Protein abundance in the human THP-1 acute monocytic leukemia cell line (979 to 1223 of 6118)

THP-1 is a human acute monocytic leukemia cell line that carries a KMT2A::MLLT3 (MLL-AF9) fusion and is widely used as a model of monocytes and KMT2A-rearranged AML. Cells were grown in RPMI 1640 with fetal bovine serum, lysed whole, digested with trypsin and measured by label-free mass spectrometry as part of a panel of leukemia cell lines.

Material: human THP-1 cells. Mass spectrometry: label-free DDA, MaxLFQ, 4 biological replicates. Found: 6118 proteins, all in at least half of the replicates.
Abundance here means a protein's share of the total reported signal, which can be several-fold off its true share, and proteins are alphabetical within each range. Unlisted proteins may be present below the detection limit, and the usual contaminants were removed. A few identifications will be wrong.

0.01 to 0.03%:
ABCF2; ACAA2; ACTBL2; ADPGK; AFG3L2; AIFM1; AIMP1; AK3; ALDH9A1; AP1G1; AP2A1; AP3B1; APEH; AQR; ARFGEF1; ARHGAP17; ATG7; ATP13A1; ATP5F1D; ATP5MG.
ATP6V1C1; BAG2; BCCIP; BID; BIN2; BLMH; BRIX1; CAPNS1; CBR1; CDK11B/CDK11A; CDK6; CENPF; CHERP; CHMP4B; CLASP2; CLIC4; COMMD2; COPE; COPS2; COPS4.
CORO1C; CPSF2; CPT1A; CPT2; CRABP1; CRTAP; CTBP1; CTSB; CTSC; CTSZ; CUL4A; CWC27; CYC1; CYFIP1; DAZAP1; DBN1; DCTN1; DCTN2; DDX19A; DECR1.
DHRS9; DKC1; DLAT; DNAJB1; DOCK10; DPP3; DPP7; DRG1; DYNC1LI1; ECPAS; EDF1; EEA1; ELOB; ERLIN2; ERO1A; EWSR1; EXOSC10; FUBP3; GALK1; GBF1.
GEMIN5; GLG1; GMEB2; GNG5; GOLGB1; GSR; H1-3; H2AX; HARS1; HEXB; HPRT1; HSD17B11; HSD17B12; HSPA4L; HTATSF1; IDI1; IPO9; ISYNA1; ITGA5; ITPR1.
KIFC1; KLC1; KPNA1; LRRC47; LTA4H; LUC7L3; LYPLA1; MAGOHB/MAGOH; MCMBP; MEF2D; MOGS; MRTO4; MSH2; MTCH2; NANS; NCAPG; NCAPH; NCBP1; NCKAP1L; NHERF1.
NMT1; NUDT5; NUP107; NUP133; OTUB1; PABPN1/BCL2L2; PACSIN2; PARVG; PCNP; PDHA1; PDHB; PES1; PGLS; PGM1; PITPNB; PLCG2; PMPCB; POLD1; PPIH; PPP1R27.
PPP5C; PPP6R1; PRDX4; PRMT1; PRMT5; PRPS1; PSMB10; PSMB2; PSMD8; RAB3GAP1; RAB3GAP2; RAB5B; RAC1; RAD23B; RAD50; RAP1GDS1; RAVER1; RBM12; RBM3; RBM4.
RCSD1; RHOG; RLF; RNASEH2A; RNASEH2B; RNF20; RNF40; RPL35; RPL36; RPL36AL; RPS24; RPS29; RPS4Y1; RRP12; RTRAF; SAFB; SAR1A; SARS2; SART1; SART3.
SCAMP3; SDHB; SEC13; SEC23IP; SEC24C; SF1; SF3A2; SF3B5; SFXN3; SLC16A3; SLTM; SMAP2; SMARCD2; SMARCE1; SNRPB/SNRPN; SNRPD1; SNRPD3; SNX1; SOD2; SRCAP.
SRPRB; SRRM1; SRSF10; SRSF9; STK10; STOML2; SUCLA2; SUCLG1; SUN2; SYK; TBCE; TBL1XR1; TBRG4; TCEA1; TFAM; THOC2; THOP1; TIAL1; TIMM44; TIPRL.
TMEM43; TNPO3; TOMM20; TPM4; TSNAX; TUBA4A; TUBG1/TUBG2; TXLNA; TXNL1; TYMS; UBE2D3/UBE2D2; UBE2K; UBXN7; UCHL5; UGP2; UNC45A; UQCRH; UROD; UTRN; VAV1.
VPS13C; WDR11; XAB2; YY1; ZC3H15.